Caenorhabditis elegans VWFA domain-containing protein (CELE_F11C1.5) [Q19346]

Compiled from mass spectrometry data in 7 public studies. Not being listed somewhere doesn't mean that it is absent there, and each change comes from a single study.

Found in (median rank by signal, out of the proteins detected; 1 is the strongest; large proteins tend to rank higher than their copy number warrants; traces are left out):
young adult	#530 of 5400 (1 study)
whole organism	#1500 of 4100 (2 studies, 1200 to 1700)
whole body	#2100 of 5100 (3 studies, 660 to 2300)

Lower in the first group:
day 15 vs day 1 of adulthood, wild type — whole adult C. elegans worms — 3.2x (n=4)
Pseudomonas aeruginosa PA14 infection vs E. coli OP50 in npr-8 mutant worms — whole adult Caenorhabditis elegans npr-8 mutant worms — 8.6x (n=5)